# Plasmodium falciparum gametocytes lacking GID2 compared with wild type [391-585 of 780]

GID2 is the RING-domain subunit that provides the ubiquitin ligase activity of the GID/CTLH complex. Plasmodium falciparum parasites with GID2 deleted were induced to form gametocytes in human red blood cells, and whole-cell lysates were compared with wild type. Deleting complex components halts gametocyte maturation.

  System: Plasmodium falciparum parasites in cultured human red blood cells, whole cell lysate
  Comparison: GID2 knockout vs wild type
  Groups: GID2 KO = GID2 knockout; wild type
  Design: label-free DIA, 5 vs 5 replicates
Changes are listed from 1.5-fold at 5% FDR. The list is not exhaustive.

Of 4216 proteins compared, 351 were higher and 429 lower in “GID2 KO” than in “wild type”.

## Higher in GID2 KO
  PF3D7_0812500 (Peptidylprolyl isomerase)  1.8x, 5/5 agree
  PF3D7_0803200 (Filament assembling protein, putative)  1.8x, 5/5 agree
  PF3D7_1329500 (Uncharacterized protein)  1.8x, 5/5 agree
  PF3D7_1111000 (tRNA m5C-methyltransferase, putative)  1.8x, 5/5 agree
  PF3D7_1326700 (Uncharacterized protein)  1.8x, 5/5 agree
  PF3D7_0525400 (7-helix-1 protein)  1.8x, 5/5 agree
  PF3D7_0704300 (Uncharacterized protein)  1.8x, 5/5 agree
  PF3D7_0724100 (Uncharacterized protein)  1.8x, 5/5 agree
  PF3D7_1368900 (Arabinogalactan protein)  1.8x, 5/5 agree
  PES (Pescadillo homolog)  1.8x, 5/5 agree
  PF3D7_1011800 (PRE-binding protein)  1.8x, 5/5 agree
  PF3D7_0718100 (Exported serine/threonine protein kinase)  1.8x, 5/5 agree
  PF3D7_1334500 (MSP7-like protein)  1.8x, 5/5 agree
  PF3D7_1417100 (HRDC domain-containing protein)  1.8x, 5/5 agree
  PF3D7_0813300 (NPL domain-containing protein)  1.8x, 5/5 agree
  PF3D7_0709400 (Cg7 protein)  1.8x, 5/5 agree
  PF3D7_0717300 (Transcription initiation factor IIE subunit alpha, putative)  1.8x, 5/5 agree
  PF3D7_1308900 (mRNA-decapping enzyme 2, putative)  1.8x, 5/5 agree
  PF3D7_1427300 (t-SNARE coiled-coil homology domain-containing protein)  1.8x, 5/5 agree
  PF3D7_0717600 (Uncharacterized protein)  1.8x, 5/5 agree
  PF3D7_0926800 (Coiled-coil domain-containing protein 52)  1.7x, 5/5 agree
  PF3D7_0921800 (Ribosome production factor 1, putative)  1.7x, 5/5 agree
  PF3D7_0706500 (Uncharacterized protein)  1.7x, 5/5 agree
  PF3D7_0821200 (Uncharacterized protein)  1.7x, 5/5 agree
  PF3D7_0604500 (GYF domain-containing protein)  1.7x, 5/5 agree
  PF3D7_1138700 (Uncharacterized protein)  1.7x, 5/5 agree
  PF3D7_1119200 (DUF1764 domain-containing protein)  1.7x, 5/5 agree
  PF3D7_1358500 (Zinc finger protein, putative)  1.7x, 5/5 agree
  PF3D7_1251800 (Uncharacterized protein)  1.7x, 5/5 agree
  PF3D7_1209000 (Mago-binding protein, putative)  1.7x, 5/5 agree
  PF3D7_1250900 (Uncharacterized protein)  1.7x, 5/5 agree
  PF3D7_0818800 (U3 small nucleolar ribonucleoprotein protein IMP4, putative)  1.7x, 5/5 agree
  PF3D7_0105700 (Asparagine-rich antigen Pfa35-2)  1.7x, 5/5 agree
  PF3D7_1019600 (PH domain-containing protein)  1.7x, 5/5 agree
  PF3D7_1140900 (Uncharacterized protein)  1.7x, 5/5 agree
  PF3D7_1348400 (Uncharacterized protein)  1.7x, 5/5 agree
  PF3D7_0929300 (Uncharacterized protein)  1.7x, 5/5 agree
  PF3D7_0414200.1 (Calmodulin-like protein)  1.7x, 3/3 agree
  PF3D7_0806400 (N-acetylglucosaminyldiphosphodolichol N-acetylglucosaminyltransferase)  1.7x, 5/5 agree
  PF3D7_0904200 (PH domain-containing protein, putative)  1.7x, 5/5 agree
  PF3D7_1104300 (Uncharacterized protein)  1.7x, 5/5 agree
  PF3D7_1230900 (Non-specific serine/threonine protein kinase)  1.7x, 5/5 agree
  MAL7P1.13 (Uncharacterized protein)  1.7x, 5/5 agree
  PF3D7_0317200 (Cdc2-related protein kinase 4)  1.7x, 5/5 agree
  PF3D7_0603200 (Mitochondrial chaperone BCS1, putative)  1.7x, 5/5 agree
  PF3D7_1474000 (Uncharacterized protein)  1.7x, 5/5 agree
  PF3D7_1474700 (Protein kinase, putative)  1.7x, 5/5 agree
  PF3D7_0936800 (PRESAN domain-containing protein)  1.7x, 5/5 agree
  PF3D7_0510100 (KHDC4/BBP-like KH-domain type I domain-containing protein)  1.7x, 5/5 agree
  PF3D7_0309300 (N2227-like protein, putative)  1.7x, 5/5 agree
  PF3D7_1356800 (Serine/threonine protein kinase, putative)  1.7x, 5/5 agree
  LSM1 (U6 snRNA-associated Sm-like protein LSm1)  1.7x, 5/5 agree
  PF3D7_0310500 (ATP-dependent RNA helicase DHX57, putative)  1.7x, 5/5 agree
  PF3D7_1468400 (Zinc finger protein, putative)  1.7x, 5/5 agree
  PF3D7_1027100 (U3 small nucleolar ribonucleoprotein protein MPP10, putative)  1.7x, 5/5 agree
  PF3D7_1015100 (CWC16 domain-containing protein, putative)  1.7x, 5/5 agree
  PF3D7_1303700 (Tetratricopeptide repeat protein, putative)  1.7x, 5/5 agree
  PF3D7_1469400 (Nucleoside transporter 3, putative)  1.7x, 5/5 agree
  PF3D7_0620700 (DnaJ protein, putative)  1.7x, 5/5 agree
  PF3D7_0615400 (Ribonuclease, putative)  1.7x, 5/5 agree
  PF3D7_1472000 (Pre-mRNA-splicing factor ISY1, putative)  1.7x, 5/5 agree
  PF3D7_0216300 (Uncharacterized protein)  1.7x, 4/4 agree
  PF3D7_1235300 (CCR4-NOT transcription complex subunit 4, putative)  1.7x, 5/5 agree
  PF3D7_1140700 (Chromo domain-containing protein)  1.7x, 5/5 agree
  PF3D7_1355300 (Histone-lysine N-methyltransferase, putative)  1.7x, 5/5 agree
  PF3D7_1219000 (Formin 2)  1.7x, 5/5 agree
  PF3D7_1427600 (Magnesium transporter)  1.7x, 5/5 agree
  PF3D7_1352200 (U3 small nucleolar RNA-associated protein 15, putative)  1.7x, 5/5 agree
  PF3D7_0710700 (Uncharacterized protein)  1.7x, 5/5 agree
  PF3D7_0937200 (Lysophospholipase, putative)  1.7x, 5/5 agree
  PF3D7_0218400 (ATP-dependent RNA helicase DDX47, putative)  1.7x, 5/5 agree
  PF3D7_1018200 (Serine/threonine-protein phosphatase)  1.7x, 5/5 agree
  PF3D7_1225700 (VAC14 domain-containing protein, putative)  1.6x, 5/5 agree
  PF3D7_0517200 (Thioredoxin-like associated protein 2)  1.6x, 5/5 agree
  PF3D7_1477600 (Surface-associated interspersed protein 14.1 (SURFIN 14.1))  1.6x, 5/5 agree
  PF3D7_1327700 (Regulator of nonsense transcripts 3B, putative)  1.6x, 5/5 agree
  PF3D7_0508900 (Uncharacterized protein)  1.6x, 5/5 agree
  PF3D7_1251500 (ATP-dependent RNA helicase DRS1, putative)  1.6x, 5/5 agree
  PF3D7_1235500 (mRNA methyltransferase, putative)  1.6x, 5/5 agree
  PF3D7_0303400 (Palmitoyltransferase)  1.6x, 5/5 agree
  PMIX (Plasmepsin IX)  1.6x, 5/5 agree
  PF3D7_0930400.1 (Zinc finger protein, putative)  1.6x, 5/5 agree
  TRX3 (Thioredoxin 3)  1.6x, 5/5 agree
  PF3D7_0525300 (Uncharacterized protein)  1.6x, 5/5 agree
  PF3D7_0530900 (Formin 1)  1.6x, 5/5 agree
  PF3D7_1035300 (Glutamate-rich protein GLURP)  1.6x, 5/5 agree
  PF3D7_1335800 (Uncharacterized protein)  1.6x, 5/5 agree
  PF3D7_1317400 (Zinc finger protein, putative)  1.6x, 5/5 agree
  PF3D7_0801500 (Nucleolar protein 10, putative)  1.6x, 5/5 agree
  PF3D7_1245500 (Uncharacterized protein)  1.6x, 5/5 agree
  PF3D7_0307500 (Protein FAM33A)  1.6x, 5/5 agree
  PF3D7_0110100 (Selenocysteine-specific elongation factor, putative)  1.6x, 5/5 agree
  PF3D7_0722900 (Uncharacterized protein)  1.6x, 5/5 agree
  PF3D7_0603900 (Uncharacterized protein)  1.6x, 5/5 agree
  PF3D7_1405000 (Uncharacterized protein)  1.6x, 5/5 agree
  PF3D7_1030000 (Transcription elongation factor SPT4, putative)  1.6x, 5/5 agree
  PF3D7_1403600 (Selenoprotein)  1.6x, 5/5 agree
  PF3D7_0916000 (Major facilitator superfamily domain-containing protein, putative)  1.6x, 5/5 agree

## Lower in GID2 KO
  MAL8P1.12 (Uncharacterized protein MAL8P1.12)  2.1x, 5/5 agree
  PF3D7_1038900 (Esterase, putative)  2.1x, 5/5 agree
  PF3D7_0802000 (Glutamate dehydrogenase, putative)  2.1x, 5/5 agree
  PF3D7_0931800 (Proteasome subunit beta type-6, putative)  2.1x, 5/5 agree
  PF3D7_1031400.1 (OTU-like cysteine protease)  2.1x, 5/5 agree
  PF14_0257 (Acidic leucine-rich nuclear phosphoprotein 32-related protein)  2.1x, 5/5 agree
  PF3D7_1348000 (Uncharacterized protein)  2x, 5/5 agree
  PF3D7_1112700 (Uncharacterized protein)  2x, 5/5 agree
  PF3D7_0719200 (NIMA related kinase 4)  2x, 5/5 agree
  PF3D7_1444200 (Calmodulin-like protein)  2x, 5/5 agree
  PF3D7_1024400 (Uncharacterized protein)  2x, 5/5 agree
  PF3D7_1016100 (Uncharacterized protein)  2x, 5/5 agree
  PF3D7_1248900 (26S protease regulatory subunit 8, putative)  2x, 5/5 agree
  PF3D7_0811000 (Cullin-1, putative)  2x, 5/5 agree
  PF3D7_1432300 (Importin N-terminal domain-containing protein)  2x, 5/5 agree
  PF3D7_0418100 (Protein SOC1, putative)  2x, 5/5 agree
  PF3D7_1037800 (Dynein intermediate chain, putative)  2x, 5/5 agree
  PF3D7_1134900 (Uncharacterized protein)  2x, 5/5 agree
  PIMMS43 (Ookinete surface protein PIMMS43)  2x, 5/5 agree
  PF3D7_0219600 (Replication factor C subunit 1)  2x, 5/5 agree
  PF3D7_1343400 (DNA repair protein RAD5, putative)  2x, 5/5 agree
  PF3D7_1357300 (Dynein light chain)  2x, 5/5 agree
  PF3D7_1124200 (Thioredoxin-like protein, putative)  2x, 5/5 agree
  PF3D7_1251000 (HSP20-like chaperone, putative)  2x, 5/5 agree
  PF3D7_1233600 (Asparagine and aspartate rich protein 1)  2x, 5/5 agree
  PF3D7_0716500 (Amine oxidase domain-containing protein)  2x, 4/4 agree
  PF3D7_1476800 (Lysophospholipase, putative)  2x, 5/5 agree
  PF3D7_1328000 (Inner centromere protein ARK-binding domain-containing protein)  2x, 5/5 agree
  PF3D7_1107900 (Mechanosensitive ion channel protein, putative)  2x, 5/5 agree
  PF3D7_0705300 (Origin recognition complex subunit 2)  2x, 5/5 agree
  PF3D7_1440100 (Rad21_Rec8_N domain-containing protein)  2x, 5/5 agree
  PF3D7_1328100 (Proteasome subunit beta)  2x, 5/5 agree
  PF3D7_1410800 (Ankyrin-repeat protein, putative)  1.9x, 5/5 agree
  PF3D7_1368700 (Mitochondrial carrier protein, putative)  1.9x, 5/5 agree
  PF3D7_1463200 (Replication factor C subunit 3, putative)  1.9x, 5/5 agree
  FEN1 (Flap endonuclease 1)  1.9x, 5/5 agree
  PF3D7_1325300 (Uncharacterized protein)  1.9x, 3/3 agree
  PF3D7_1462600 (Uncharacterized protein)  1.9x, 5/5 agree
  PF3D7_0310300 (Phosphoglycerate mutase, putative)  1.9x, 5/5 agree
  PF3D7_1366400 (Rhoptry protein RHOP148)  1.9x, 5/5 agree
  PF3D7_1109200 (Dynein regulatory complex protein 10)  1.9x, 4/4 agree
  PF3D7_1324300 (Uncharacterized protein)  1.9x, 5/5 agree
  PF3D7_0420500 (Tyrosine-protein phosphatase domain-containing protein)  1.9x, 5/5 agree
  PF3D7_0111300 (P-loop containing nucleoside triphosphate hydrolase, putative)  1.9x, 5/5 agree
  PF3D7_0417900 (Uncharacterized protein)  1.9x, 5/5 agree
  PF3D7_0108000 (Proteasome subunit beta)  1.9x, 5/5 agree
  PF3D7_0413600 (26S protease regulatory subunit 6B, putative)  1.9x, 5/5 agree
  PF3D7_1412200 (MORN repeat protein)  1.9x, 5/5 agree
  PF3D7_0718000 (Dynein heavy chain, putative)  1.9x, 5/5 agree
  PF3D7_1406500 (WD repeat-containing protein 65, putative)  1.9x, 5/5 agree
  PF3D7_0314400 (Serine/threonine-protein phosphatase)  1.9x, 5/5 agree
  PF3D7_1471900 (Calpain catalytic domain-containing protein)  1.9x, 4/4 agree
  PF3D7_0630300 (DNA-directed DNA polymerase)  1.9x, 5/5 agree
  PF3D7_0511200 (Stearoyl-CoA desaturase)  1.9x, 5/5 agree
  PF3D7_0912600 (Uncharacterized protein)  1.9x, 3/3 agree
  PF3D7_0616600 (Homologous recombination OB-fold protein OB-fold domain-containing protein)  1.9x, 4/4 agree
  PF3D7_1461500 (Meiotic nuclear division protein 1, putative)  1.9x, 4/4 agree
  PF3D7_1444100 (MSP domain-containing protein)  1.9x, 5/5 agree
  PF3D7_1357500 (DNA helicase, putative)  1.9x, 5/5 agree
  PF3D7_1011400 (Proteasome subunit beta)  1.9x, 5/5 agree
  PF3D7_0608500 (Proteasome subunit alpha type-2, putative)  1.9x, 5/5 agree
  PF3D7_0216600 (MtN3-like protein)  1.9x, 5/5 agree
  PF3D7_0320800 (ATP-dependent RNA helicase DDX6)  1.8x, 5/5 agree
  PF3D7_0219400.1 (Ribosome associated membrane protein RAMP4, putative)  1.8x, 5/5 agree
  PF3D7_1005700 (Peptidase, putative)  1.8x, 5/5 agree
  PF3D7_1014200 (Male gamete fusion factor HAP2, putative)  1.8x, 5/5 agree
  PF3D7_0905200 (Putative mitoferrin)  1.8x, 5/5 agree
  PF3D7_0801300 (von Willebrand factor A domain-related protein)  1.8x, 5/5 agree
  PF3D7_0504600 (2-oxoisovalerate dehydrogenase subunit beta, mitochondrial, putative)  1.8x, 5/5 agree
  PF3D7_1025500 (Dynein_C domain-containing protein)  1.8x, 5/5 agree
  PF3D7_0409900 (Actin-like protein, putative)  1.8x, 5/5 agree
  PF3D7_0625500 (Uncharacterized protein)  1.8x, 5/5 agree
  PF3D7_0708000 (Tubulin-folding cofactor E)  1.8x, 5/5 agree
  PF3D7_1348800 (E1-E2 ATPase, putative)  1.8x, 5/5 agree
  PF3D7_1306500 (MORN repeat protein, putative)  1.8x, 5/5 agree
  PF3D7_1413200 (Sperm-specific protein Don juan)  1.8x, 5/5 agree
  PF3D7_1325200 (L-lactate dehydrogenase)  1.8x, 5/5 agree
  PF3D7_1316600 (Choline-phosphate cytidylyltransferase)  1.8x, 5/5 agree
  PF3D7_0408200 (Uncharacterized protein)  1.8x, 5/5 agree
  PF3D7_1022500 (Citrate synthase)  1.8x, 5/5 agree
  PF3D7_1437700 (Succinyl-CoA ligase, putative)  1.8x, 5/5 agree
  PF3D7_1468300 (Leucine-rich repeat protein)  1.8x, 5/5 agree
  PF3D7_1118800 (Actin-related protein 2/3 complex subunit 1, putative)  1.8x, 5/5 agree
  ORC5 (Origin recognition complex subunit 5)  1.8x, 5/5 agree
  PF3D7_1474900 (Trailer hitch homolog, putative)  1.8x, 5/5 agree
  PF3D7_1467000 (Magnesium transporter, putative)  1.8x, 5/5 agree
  PF3D7_0205600 (Uncharacterized protein)  1.8x, 5/5 agree
  PF3D7_1205500 (Zinc finger protein, putative)  1.8x, 5/5 agree
  CDPK4 (Calcium-dependent protein kinase 4)  1.8x, 5/5 agree
  PF3D7_1107600 (Uncharacterized protein)  1.8x, 5/5 agree
  PF3D7_1458700 (Exonuclease V, mitochondrial, putative)  1.8x, 4/5 agree
  PF3D7_1013900 (Translation initiation factor eIF-2B subunit delta, putative)  1.8x, 5/5 agree
  PF3D7_1426100 (Nascent polypeptide-associated complex subunit beta)  1.8x, 5/5 agree
  PF3D7_1037200 (Uncharacterized protein)  1.8x, 4/4 agree
  GCbeta (Guanylate cyclase beta)  1.8x, 5/5 agree
  ISN1 (IMP-specific 5'-nucleotidase 1)  1.8x, 5/5 agree
  PF3D7_0829600 (Early transcribed membrane protein 8)  1.8x, 5/5 agree